== GLN2 (Glutamine synthetase, chloroplastic/mitochondrial), Arabidopsis thaliana [Q43127] ==

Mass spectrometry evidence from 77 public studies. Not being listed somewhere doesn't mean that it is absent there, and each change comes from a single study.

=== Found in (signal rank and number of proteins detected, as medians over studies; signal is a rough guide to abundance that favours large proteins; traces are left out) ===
- rosette	rank 24 of 2500 (5 studies, 17 to 28)
- shoot	rank 34 of 4100 (6 studies, 7 to 170)
- seedling	rank 39 of 3800 (20 studies, middle half 21 to 71)
- leaf	rank 34 of 2100 (17 studies, middle half 22 to 49)
- whole plant	rank 56 of 4800 (4 studies, 36 to 110)
- seedling (Arabidopsis thaliana with Actinacidiphila cocklensis)	rank 62 of 2400 (1 study)
- seedling (Arabidopsis thaliana with Actinacidiphila bryophytorum)	rank 62 of 2400 (1 study)
- leaf epidermis	rank 160 of 3700 (1 study)
- leaf epidermis (Arabidopsis thaliana with Fusarium graminearum)	rank 170 of 3600 (1 study)
- root	rank 260 of 4800 (7 studies, 180 to 660)
- mature pollen	rank 320 of 3700 (1 study)
- seed	rank 1800 of 7800 (1 study)
- dry seed	rank 1300 of 2800 (1 study)

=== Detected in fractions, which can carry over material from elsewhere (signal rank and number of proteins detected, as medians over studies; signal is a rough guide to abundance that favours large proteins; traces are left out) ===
- leaf, ammonium sulfate fraction	rank 8 of 1300 (1 study)
- leaf, apoplastic fluid	rank 26 of 1300 (1 study)
- leaf, cell wall	rank 43 of 2300 (1 study)
- cotyledon, soluble fraction	rank 50 of 1800 (1 study)
- chloroplasts	rank 66 of 2000 (2 studies, 30 to 100)
- leaf, chloroplasts	rank 65 of 1400 (1 study)
- leaf, membranes	rank 96 of 2000 (2 studies, 72 to 120)
- leaf, thylakoid BN-PAGE band 2	rank 50 of 440 (1 study)
- shoot, thylakoids	rank 160 of 2600 (1 study)
- leaf apoplast, apoplastic fluid	rank 120 of 1400 (2 studies, 110 to 120)
- hypocotyl, cytosol	rank 180 of 2900 (1 study)
- leaf apoplast, apoplastic fluid (Arabidopsis thaliana with Albugo laibachii)	rank 180 of 2000 (1 study)
- hypocotyl, membranes	rank 140 of 910 (1 study)
- leaf nuclei, nuclear extract	rank 190 of 1600 (1 study)
- seed, polysomes	rank 360 of 5300 (1 study)
- leaf, thylakoid membranes	rank 200 of 1500 (2 studies, 160 to 250)
- leaf, Golgi apparatus	rank 180 of 730 (1 study)
- seed, monosomes	rank 810 of 6300 (1 study)
- leaf apoplast, apoplastic fluid (Arabidopsis thaliana with Albugo candida)	rank 460 of 2000 (1 study)

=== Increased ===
- YFP-AFP2 overexpression vs dwa1 dwa2 double mutant, both in dwa1 dwa2 background — dry seeds of Arabidopsis thaliana — 24-fold (n=3)
- cold acclimation vs non-acclimated — apoplastic cell wall-associated proteins extracted with CaCl2 from rosettes of Arabidopsis thaliana accession Col-0 — 1.6-fold (n=4)
- 72 h vs 48 h after imbibition — seeds of Arabidopsis thaliana Col-0 — 49-fold (n=3)
- 24 h white light vs 0 h (etiolated) — whole seedlings of Arabidopsis thaliana Col-0 grown 3 days in the dark — 2.5-fold (n=3)
- 48 h white light vs 0 h (etiolated) — whole seedlings of Arabidopsis thaliana Col-0 grown 3 days in the dark — 4-fold (n=3)
- 72 h white light vs 0 h (etiolated) — whole seedlings of Arabidopsis thaliana Col-0 grown 3 days in the dark — 5.1-fold (n=3)
- 96 h white light vs 0 h (etiolated) — whole seedlings of Arabidopsis thaliana Col-0 grown 3 days in the dark — 5.5-fold (n=3)
- 50 mM NaCl vs no added NaCl — culture medium of Arabidopsis thaliana seedlings grown in liquid PNM medium — quantified only in plant 50 mM (n=3)
- chs5 mutant vs Col-0 wild type, both mock-inoculated — axenic Arabidopsis thaliana seedlings grown in vitro for 24 days — 1.6-fold (n=3)

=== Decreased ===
- Albugo candida Nc2 infection (10 days) vs uninfected — apoplastic fluid from leaves of Arabidopsis thaliana — 4.3-fold (n=3)
- gun1-101 clpc1 double mutant (20 days) vs wild type (11 days) — seedlings of Arabidopsis thaliana Col-0 — 1.6-fold (n=3)
- bpg2 mutant with heterozygous uS10c deletion vs wild type — 3-day-old Arabidopsis thaliana seedlings — 3.1-fold (n=3)
- 150 mM NaCl for 2 days vs untreated, in Col-0 — seedlings of Arabidopsis thaliana Col-0 — 1.8-fold (n=3)
- rof1 rof2 double mutant vs wild type, both at 22 °C — rof1 rof2 double mutant Arabidopsis thaliana seedlings vs wild-type Arabidopsis thaliana seedlings — 2-fold (n=3)
- snap33-1 mutant vs wild type — 12-day-old Arabidopsis thaliana seedlings — 2.7-fold (n=3)
- lincomycin vs untreated, in Col-0 — 6-day-old Arabidopsis thaliana Col-0 seedlings — 12-fold (n=3)
- lincomycin vs untreated, in gun1-102 mutant — 6-day-old Arabidopsis thaliana gun1-102 mutant seedlings — 10-fold (n=3)
- var1-1 mutant vs wild type, under cold stress at 12 °C — whole Arabidopsis thaliana plants — 4.4-fold (n=3)
- nitrogen starvation vs control with nitrogen — Arabidopsis thaliana Col-0 plants — 2.2-fold (n=4)
- carbon starvation vs control with carbon, in atg5 knockout — Arabidopsis thaliana plants — 1.7-fold (n=4)
- nitrogen starvation vs control with nitrogen, in atg5 knockout — Arabidopsis thaliana plants — 3.5-fold (n=4)
- carbon starvation vs control with carbon, in atg7 knockout — Arabidopsis thaliana plants — 1.6-fold (n=4); this study has 2 more such comparisons

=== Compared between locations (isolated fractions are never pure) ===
- purified trichomes vs trichome-depleted leaf — Arabidopsis thaliana — 6.3-fold lower (n=4)